Title: HELZ – Probable helicase with zinc finger domain, Homo sapiens (entries 1 to 173 of 346)

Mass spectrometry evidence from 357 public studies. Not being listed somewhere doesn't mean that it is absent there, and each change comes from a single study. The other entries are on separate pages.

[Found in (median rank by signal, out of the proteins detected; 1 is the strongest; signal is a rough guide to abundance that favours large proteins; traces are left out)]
- soleus muscle | #420 of 5800 (1 study)
- D283 Med cells | #640 of 9600 (1 study)
- 1321N1 cells | #810 of 11000 (1 study)
- skeletal muscle fibers | #660 of 2800 (2 studies, 210 to 1100)
- KBM-7 cells | #1400 of 7500 (1 study)
- NALM-6 cells | #1600 of 8100 (1 study)
- K029A cells | #1400 of 6600 (1 study)
- JJN-3 cells | #1600 of 8400 (1 study)
- cultured breast cell line | #1500 of 6900 (1 study)
- MEL202 R625G-DEG cells | #1600 of 7900 (1 study)
- HMy2.C1R cells | #1600 of 7700 (1 study)
- embryoid bodies | #1900 of 9500 (1 study)
- TEX cells | #1700 of 6800 (1 study)
- THP-1 macrophages (Homo sapiens with Vaccinia virus) | #1800 of 7200 (1 study)
- trophectoderm-like cells | #2100 of 8600 (1 study)
- NCI-H929 cells | #2200 of 8500 (1 study)
- CD8+ CAR-T cells | #2000 of 6400 (1 study)
- AsPC-1 cells | #2000 of 6700 (1 study)
- LM2 cells | #2100 of 7400 (1 study)
- MAST109 cells | #2500 of 8700 (1 study)
- OCI-Ly1 cells | #2400 of 7900 (1 study)
- KCNR cells | #2500 of 8700 (1 study)
- MCF7 and T47D cells | #2500 of 7400 (1 study)
- Mast97 cells | #2700 of 8700 (1 study)
- TIG-3 cells | #2400 of 6700 (1 study)
- THP-1 macrophages | #2300 of 6300 (2 studies, 1700 to 3000)
- 451Lu cells | #1900 of 4000 (1 study)
- SaOS-2 cells | #2500 of 7000 (1 study)
- Kasumi-1 cells | #1900 of 4200 (3 studies, 1700 to 2900)
- T-REx-293 cells | #2600 of 7100 (2 studies, 1900 to 3200)
- LP-1 cells | #2800 of 8100 (1 study)
- SCC13 cells | #2000 of 4400 (1 study)
- SK-MEL-28 cells | #3200 of 11000 (1 study)
- HFFF-TERT fibroblasts (Homo sapiens with Human betaherpesvirus 5) | #2600 of 7000 (2 studies, 2500 to 2700)
- MM.1S cells | #2900 of 7600 (2 studies, 1700 to 4000)
- SK-MEL-2 cells | #2700 of 6600 (1 study)
- MelJuSo cells | #2700 of 6700 (1 study)
- hTERT RPE-1 cells | #2900 of 7800 (2 studies, 1800 to 4100)
- urothelial cells | #2900 of 7500 (1 study)
- RKO cells | #2800 of 7100 (4 studies, 2100 to 3300)
- hESC-derived organoids | #2800 of 7200 (1 study)
- HEK293T cells (Homo sapiens with Severe acute respiratory syndrome coronavirus 2) | #2500 of 5200 (1 study)
- K562 cells | #2900 of 7000 (15 studies, middle half 2100 to 3900)
- ARPE-19 cells | #3100 of 8300 (1 study)
- WM239A cells | #2900 of 7200 (1 study)
- urothelial cells (Homo sapiens with BK polyomavirus) | #3000 of 7500 (1 study)
- NB1 cells | #3200 of 8300 (2 studies, 2200 to 4100)
- cancer cell lines | #3000 of 7300 (1 study)
- A549 cells (Homo sapiens with Influenza A virus) | #3200 of 8600 (1 study)
- U2OS cells | #3000 of 7600 (7 studies, 2600 to 4400)
- HEK293 Flp-In cells | #3200 of 8400 (1 study)
- OPM-2 cells | #3200 of 8100 (1 study)
- LS180 cells | #3700 of 11000 (1 study)
- AML cells | #2800 of 6200 (2 studies, 2200 to 3400)
- brain microvascular endothelial cells | #2500 of 4900 (1 study)
- BT-474 cells | #2700 of 5600 (3 studies, 2500 to 4600)
- 293T cells (Homo sapiens with Severe acute respiratory syndrome coronavirus 2) | #3100 of 7600 (1 study)
- Caco-2 cells | #3000 of 7100 (2 studies, 1400 to 4600)
- MCF-7 cells | #2900 of 6400 (19 studies, middle half 2300 to 3600)
- renal proximal tubular epithelial cells (Homo sapiens with BK polyomavirus) | #3100 of 7500 (1 study)
- 293T cells | #3200 of 7600 (1 study)
- OCI-AML3 cells | #2800 of 6000 (1 study)
- Hs 578T cells | #2700 of 5500 (1 study)
- mesenchymal stem cells | #3100 of 6900 (2 studies, 2600 to 3500)
- MDA-MB-231-LM2 cells | #2800 of 5600 (1 study)
- renal proximal tubular epithelial cells | #3200 of 7500 (1 study)
- U937 cells | #3100 of 6800 (2 studies, 2600 to 3600)
- HepG2 cells | #3300 of 7800 (10 studies, middle half 1400 to 3900)
- T47D cells | #2800 of 5600 (3 studies, 2600 to 3300)
- Huh7 cells | #3500 of 8700 (4 studies, 3200 to 5500)
- HT-1080 cells | #3400 of 8200 (1 study)
- skull | #2700 of 5100 (1 study)
- RCC4 cells | #3000 of 6300 (1 study)
- A-498 cells | #3300 of 7400 (1 study)
- kidney tubular epithelial cells | #3700 of 9200 (1 study)
- VCaP cells | #3200 of 7100 (1 study)
- OCI-AML2 cells | #2600 of 4400 (2 studies, 1400 to 3700)
- CD34+ hematopoietic stem/progenitor cells | #3300 of 7000 (1 study)
- Huh7 cells (Homo sapiens with Severe acute respiratory syndrome coronavirus 2) | #3400 of 7600 (1 study)
- SK-BR-3 cells | #3000 of 5700 (2 studies, 2500 to 3400)
- HT-29 cells | #3600 of 8300 (4 studies, 290 to 4600)
- Flp-In T-REx 293 cells | #3600 of 8300 (1 study)
- BT-549 cells | #3300 of 7000 (3 studies, 3100 to 3900)
- PC-3 cells | #3500 of 7600 (3 studies, 3000 to 4600)
- iPSC-derived microglia | #3200 of 6700 (2 studies, 2100 to 4400)
- iPSC-derived macrophages | #3800 of 9100 (1 study)
- HEK293T cells | #3400 of 7000 (22 studies, middle half 2800 to 4100)
- SIG-M5 cells | #3100 of 5800 (1 study)
- NCI-H660 cells | #3900 of 9500 (1 study)
- RC-K8 cells | #3600 of 7800 (1 study)
- Jurkat cells | #3500 of 7500 (7 studies, 940 to 4800)
- iPSC-derived retinal pigment epithelium | #3500 of 7600 (1 study)
- HaCaT cells (Homo sapiens with Human alphaherpesvirus 1) | #3100 of 5800 (1 study)
- LNCaP AI cells | #3400 of 6700 (1 study)
- pancreatic cancer cells | #3200 of 5900 (2 studies, 1200 to 5200)
- vertebra | #3200 of 5700 (1 study)
- lymphoma cell lines | #4000 of 9100 (1 study)
- COR-L24 cells | #3900 of 8500 (1 study)
- Huh7 cells (Homo sapiens with MERS coronavirus) | #3500 of 6900 (1 study)
- BT-20 cells | #3800 of 8100 (1 study)
- THP-1 cells | #3300 of 6100 (6 studies, 1300 to 4300)
- MDA-MB-468 cells | #3900 of 8200 (2 studies, 3200 to 4600)
- HEK293 cells | #3700 of 7200 (24 studies, middle half 2400 to 4500)
- LNCaP cells | #3500 of 6500 (4 studies, 2900 to 4100)
- A2780 cells | #3800 of 7600 (2 studies, 3400 to 4200)
- MIA PaCa-2 cells | #3500 of 6500 (4 studies, 2500 to 5100)
- fibroblasts (Homo sapiens with Murine respirovirus) | #3700 of 7300 (1 study)
- KYSE-270 cells | #4000 of 8300 (1 study)
- HCT116 cells | #3600 of 6700 (14 studies, middle half 3300 to 3800)
- HFFF-TERT fibroblasts (Homo sapiens with human cytomegalovirus) | #3300 of 5800 (1 study)
- OECM-1 cells | #3600 of 6700 (1 study)
- 22Rv1 cells | #3500 of 6100 (2 studies, 3400 to 3500)
- CD4+ T cells | #3900 of 7700 (2 studies, 3500 to 4300)
- embryonic stem cells | #4200 of 9000 (3 studies, 2800 to 5800)
- N/TERT-1 keratinocytes | #3700 of 6900 (1 study)
- mesangial cells | #3800 of 6800 (1 study)
- MOLT-4 cells | #3400 of 5600 (2 studies, 2800 to 4000)
- Flp-In 293 cells | #4000 of 7700 (1 study)
- lentoid bodies | #4300 of 8700 (1 study)
- cultured adipocytes | #3500 of 6000 (1 study)
- pelvis | #3400 of 5400 (1 study)
- fibroblasts (Homo sapiens with Human betaherpesvirus 5) | #3800 of 6900 (1 study)
- iPSC-derived neural cells | #4200 of 8300 (1 study)
- fibroblasts | #3900 of 7000 (2 studies, 3700 to 4100)
- HFFF-TERT fibroblasts | #3800 of 6900 (2 studies, 3800 to 3900)
- glioblastoma cells | #4300 of 8700 (2 studies, 3400 to 5200)
- KG-1a cells | #3600 of 6000 (1 study)
- Mono-Mac-6 cells | #3600 of 6000 (1 study)
- KG-1 cells | #3600 of 6000 (1 study)
- HAP1 cells | #4200 of 8100 (4 studies, 1800 to 5600)
- peripheral blood AML blasts | #3400 of 5500 (1 study)
- U1 cells (Homo sapiens with Human immunodeficiency virus 1) | #3700 of 6400 (1 study)
- MOLM-13 cells | #4000 of 7600 (2 studies, 3800 to 4300)
- TT cells | #4200 of 8100 (1 study)
- SH-SY5Y cells | #4000 of 7500 (11 studies, middle half 2900 to 4700)
- bone marrow plasma cells | #3600 of 5900 (1 study)
- iPSC-derived neuronal cells | #4100 of 7600 (1 study)
- MV4-11 cells | #3800 of 6700 (5 studies, 2300 to 4400)
- liver | #3700 of 6300 (2 studies, 2400 to 5100)
- peripheral blood mononuclear cells | #3600 of 5900 (1 study)
- induced pluripotent stem cells | #4100 of 7500 (8 studies, middle half 2900 to 4600)
- peripheral blood leukemia cells | #3500 of 5600 (2 studies, 3100 to 3900)
- melanoma | #4000 of 7400 (2 studies, 4000 to 4100)
- MM6 cells | #3600 of 5900 (1 study)
- SET-2 cells | #3700 of 5900 (1 study)
- Ewing sarcoma cells | #4100 of 7300 (1 study)
- MEG-01 cells | #4100 of 7300 (2 studies, 3700 to 4400)
- SK-N-BE(2) cells | #3900 of 6800 (2 studies, 3000 to 4900)
- EOL-1 cells | #3700 of 5900 (1 study)
- OCI-AML5 cells | #3700 of 5900 (1 study)
- Panc 10.05 cells | #3500 of 5500 (1 study)
- SUM159PT cells | #3800 of 6400 (3 studies, 2700 to 4200)
- Ramos cells | #3900 of 6700 (2 studies, 3100 to 4800)
- SKM-1 cells | #3700 of 6000 (1 study)
- PL-21 cells | #3600 of 5700 (1 study)
- H460 cells | #3900 of 6500 (1 study)
- tumor | #3800 of 6200 (1 study)
- BE(2)-C cells | #4200 of 7400 (1 study)
- tumor pericytes | #3600 of 5600 (1 study)
- A375 cells | #4300 of 8000 (5 studies, 3500 to 5500)
- iPSC-derived astrocytes (Homo sapiens with JC polyomavirus) | #4300 of 7600 (1 study)
- HMC3 cells | #4400 of 8100 (2 studies, 3700 to 5100)
- SW620 cells | #4200 of 7200 (2 studies, 3700 to 4600)
- cultured cancer cells | #4500 of 8300 (1 study)
- blastocyst | #3700 of 5800 (1 study)
- MCF10A cells | #4200 of 7300 (4 studies, 2400 to 5000)
- RS4;11 cells | #3800 of 5800 (1 study)
- MDA-MB-231 cells | #4200 of 7300 (8 studies, middle half 2800 to 5200)
- Hep3B2.1-7 cells | #4000 of 6600 (1 study)
- ME-1 cells | #3800 of 5800 (1 study)
- skin fibroblasts | #4100 of 6500 (2 studies, 2600 to 5500)
- liver sinusoidal endothelial cells | #4200 of 6800 (1 study)
- T cells | #3700 of 5400 (1 study)